# Arabidopsis thaliana GSTL3 Glutathione S-transferase L3 [Q9LZ06]

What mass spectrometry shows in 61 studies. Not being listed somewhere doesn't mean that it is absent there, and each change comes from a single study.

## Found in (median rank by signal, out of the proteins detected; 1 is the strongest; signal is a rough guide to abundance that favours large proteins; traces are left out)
  leaf epidermis (Arabidopsis thaliana with Fusarium graminearum) — no. 390 of 3600 (1 study)
  whole plant — no. 520 of 4600 (5 studies, 280 to 820)
  seedling — no. 550 of 4100 (18 studies, middle half 460 to 860)
  leaf epidermis — no. 530 of 3700 (1 study)
  rosette — no. 620 of 3800 (3 studies, 530 to 670)
  seedling (Arabidopsis thaliana with Actinacidiphila cocklensis) — no. 510 of 2400 (1 study)
  seedling (Arabidopsis thaliana with Actinacidiphila bryophytorum) — no. 530 of 2400 (1 study)
  leaf — no. 580 of 2500 (15 studies, middle half 450 to 670)
  shoot — no. 790 of 4100 (6 studies, 380 to 3600)
  cell suspension culture — no. 1900 of 4800 (1 study)
  root — no. 2200 of 6200 (4 studies, 1100 to 2400)
  seed — no. 2300 of 4600 (2 studies, 930 to 3700)
  cultured cells — no. 3300 of 5100 (2 studies, 2200 to 4300)

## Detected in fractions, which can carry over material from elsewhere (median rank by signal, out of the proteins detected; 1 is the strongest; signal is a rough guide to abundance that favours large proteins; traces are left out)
  leaf apoplast, apoplastic fluid — no. 140 of 1800 (1 study)
  leaf, apoplastic fluid — no. 210 of 1300 (1 study)
  leaf apoplast, apoplastic fluid (Arabidopsis thaliana with Albugo laibachii) — no. 280 of 2000 (1 study)
  leaf apoplast, apoplastic fluid (Arabidopsis thaliana with Albugo candida) — no. 340 of 2000 (1 study)
  leaf, soluble fraction — no. 340 of 2000 (2 studies, 230 to 450)
  cell suspension culture, soluble fraction — no. 650 of 6000 (1 study)
  leaf, membranes — no. 680 of 2600 (1 study)
  hypocotyl, cytosol — no. 810 of 2900 (1 study)

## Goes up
  cold (5 °C, 7 days) at low light vs 20 °C at standard light, both with dexamethasone — leaves of hydroponically grown Arabidopsis thaliana plants carrying dexamethasone-inducible Agrobacterium ipt (DEX:IPT) — 2.6x
  72 h vs 48 h after imbibition — seeds of Arabidopsis thaliana Col-0 — 4.9x (n=3)
  24 h white light vs 0 h (etiolated) — whole seedlings of Arabidopsis thaliana Col-0 grown 3 days in the dark — 2x (n=3)
  48 h white light vs 0 h (etiolated) — whole seedlings of Arabidopsis thaliana Col-0 grown 3 days in the dark — 3.1x (n=3)
  72 h white light vs 0 h (etiolated) — whole seedlings of Arabidopsis thaliana Col-0 grown 3 days in the dark — 3x (n=3)
  96 h white light vs 0 h (etiolated) — whole seedlings of Arabidopsis thaliana Col-0 grown 3 days in the dark — 3.2x (n=3)
  light-grown vs dark-grown — Arabidopsis thaliana cell suspension cultures — 1.5x (n=4)

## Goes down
  phosphate vs phosphate-starved — Arabidopsis thaliana suspension cell cultures — 1.6x (n=4)
  phosphite vs phosphate-starved — Arabidopsis thaliana suspension cell cultures — 2.1x (n=4)
  cold acclimation vs non-acclimated — apoplastic cell wall-associated proteins extracted with CaCl2 from rosettes of Arabidopsis thaliana accession Col-0 — 1.6x (n=4)
  lincomycin vs untreated, in Col-0 — 6-day-old Arabidopsis thaliana Col-0 seedlings — 2.4x (n=3)
  nitrogen starvation vs control with nitrogen — Arabidopsis thaliana Col-0 plants — 1.6x (n=4)

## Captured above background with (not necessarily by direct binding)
  SWP73A-YFP pull-down vs YFP-only control — anti-GFP pull-downs from three-week-old Arabidopsis thaliana plants — 2.6x (n=6)
  SWP73B-YFP pull-down vs YFP-only control — anti-GFP pull-downs from three-week-old Arabidopsis thaliana plants — 2.2x (n=6)

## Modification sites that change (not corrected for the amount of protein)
  K73 ubiquitination (K-ε-GG) (Q9LZ06): dexamethasone (10 µM, 6 h, VND7 induction) vs mock, in VND7-VP16-GR line — 10-day-old Arabidopsis thaliana seedlings — 1.7x lower (n=4)